TAGLN3 Transgelin, Equus caballus

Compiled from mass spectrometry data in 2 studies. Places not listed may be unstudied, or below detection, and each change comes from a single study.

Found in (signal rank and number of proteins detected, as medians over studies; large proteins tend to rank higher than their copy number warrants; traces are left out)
• deep digital flexor tendon: rank 720 of 3900 (1 study)
• common digital extensor tendon: rank 840 of 3800 (1 study)
• superficial digital flexor tendon: rank 980 of 4600 (1 study)
• myofibroblasts: rank 830 of 3200 (1 study)